**Saccharomyces cerevisiae KRI1 – Protein KRI1**

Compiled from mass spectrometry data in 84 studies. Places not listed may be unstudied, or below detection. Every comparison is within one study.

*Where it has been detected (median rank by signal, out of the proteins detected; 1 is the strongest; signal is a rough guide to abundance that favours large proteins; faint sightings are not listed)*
- cultured cells [no. 980 of 3300 (67 studies, middle half 740 to 1300)]
- colonies [no. 1100 of 2500 (1 study)]

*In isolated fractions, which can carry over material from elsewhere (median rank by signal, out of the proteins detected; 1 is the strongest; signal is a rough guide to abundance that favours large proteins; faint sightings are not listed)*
- cultured cells, chromatin [no. 250 of 4300 (2 studies, 200 to 290)]
- cultured cells, ribosomes [no. 340 of 1900 (1 study)]
- cultured cells, 78,000 g pellet [no. 480 of 2800 (1 study)]
- cultured cells, 24,000 g pellet [no. 620 of 3400 (1 study)]
- cultured cells, soluble fraction [no. 580 of 2700 (2 studies, 490 to 660)]
- cultured cells, insoluble fraction [no. 620 of 3000 (2 studies, 510 to 720)]
- cultured cells, nucleus [no. 680 of 3400 (2 studies, 470 to 880)]
- cultured cells, 12,000 g pellet [no. 840 of 3600 (1 study)]
- cultured cells, crude membranes [no. 840 of 3500 (1 study)]
- cultured cells, mitochondria [no. 830 of 3000 (1 study)]

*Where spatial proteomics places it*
- nucleus [yeast cells]

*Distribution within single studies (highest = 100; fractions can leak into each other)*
- fractions of cultured cells: ER membranes, Rtn1 immunoisolation 100, crude membranes 81, whole 64, carbonate-washed membranes 54
- fractions of cultured cells: 30 kDa filter retentate 100, 50 kDa filter retentate 81, 100 kDa filter retentate 48
- fractions of cultured cells: 78,000 g pellet 100, 24,000 g pellet 86, 12,000 g pellet 75, 1,000 g pellet 55, down to 3,000 g pellet 41

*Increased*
- 2 h recovery vs YPE growth, wild type [Saccharomyces cerevisiae cells]: 1.7x (n=3)

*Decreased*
- tunicamycin (4 h) vs untreated [wild-type Saccharomyces cerevisiae cells grown in SCD medium]: 2.2x (n=4)
- Zeocin vs untreated, in wild-type cells [chromatin fraction of alpha-factor G1-arrested Saccharomyces cerevisiae cells]: 1.4x (n=3)
- Hsf1 depletion with Msn2/Msn4 deletion vs control strain, at 42 °C for 30 min [Saccharomyces cerevisiae anchor-away strain cells]: 1.5x (n=3)
- desiccated and rehydrated soluble fraction vs total lysate [clarified lysate of Saccharomyces cerevisiae BY4742 cells from log-phase culture]: 1.8x (n=3)
- 2 ug/ml tunicamycin (3 h) vs untreated [whole-cell homogenate of Saccharomyces cerevisiae (strain SSY122) cells grown in SCD medium]: 1.6x (n=3)
- ethanol vs glucose as carbon source, wild type [Saccharomyces cerevisiae cells]: 1.8x (n=4)

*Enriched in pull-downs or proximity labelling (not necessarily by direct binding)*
- eIF2A-TAP pull-down vs total lysate input [Saccharomyces cerevisiae eIF2A-TAP strain with catalytic-dead Xrn1 (D206A), grown in YPGlu medium]: 11x (n=6)
- Myc-tagged N-terminal deletion Stm1 pull-down vs control pull-down [anti-Myc pull-downs from Saccharomyces cerevisiae cells]: quantified only in Stm1 deltaN (n=3)
- Prp43-TAP pull-down vs untagged control pull-down [TAP pull-downs from Saccharomyces cerevisiae BY4741 cells grown in YPD]: 24x (n=4)
- TurboID-V5-Rts3 vs TurboID-V5-Envy [streptavidin pull-downs from biotin-labelled Saccharomyces cerevisiae cells treated with rapamycin (200 ng/ml, 30 min)]: 2.5x (n=3)

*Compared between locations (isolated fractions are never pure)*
- pellet vs supernatant fraction, unstressed [high-speed sedimentation fractions of cross-linked lysate of Saccharomyces cerevisiae cells expressing Myc-tagged Tpk3]: quantified only in pellet unstressed (n=3)
- Elo3-isolated ER membranes vs whole cell lysate [Saccharomyces cerevisiae cells expressing Elo3 bait grown in SCD complete medium]: 4.3x lower (n=3)
- Rtn1-isolated ER membranes vs whole cell lysate [Saccharomyces cerevisiae cells expressing Rtn1 bait grown in SCD complete medium]: 3.2x lower (n=3)

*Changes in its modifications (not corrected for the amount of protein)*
- S159 phosphorylation (P42846): nitrogen starvation vs exponential growth, wild type [Saccharomyces cerevisiae wild-type cells grown in synthetic dextrose complete medium]: 1.9x lower (n=6)
- S177 phosphorylation (P42846): starvation vs exponential growth [Saccharomyces cerevisiae BY4741 cells]: 2x lower (n=2)
- S184 and/or S185 phosphorylation (P42846): starvation vs exponential growth [Saccharomyces cerevisiae BY4741 cells]: 1.9x lower (n=2)
- S35 phosphorylation (P42846): rapamycin for 1 h vs untreated, in npr1 deletion cells [Saccharomyces cerevisiae cells grown in synthetic dextrose complete medium]: 1.6x lower (n=3)
- S35 phosphorylation (P42846): nitrogen starvation vs exponential growth, wild type [Saccharomyces cerevisiae wild-type cells grown in synthetic dextrose complete medium]: 2.5x lower (n=6)
- S46 phosphorylation (P42846): nitrogen starvation vs exponential growth, wild type [Saccharomyces cerevisiae wild-type cells grown in synthetic dextrose complete medium]: 2.8x lower (n=6)
- S486 phosphorylation (P42846): starvation vs exponential growth [Saccharomyces cerevisiae BY4741 cells]: 3.8x lower (n=2)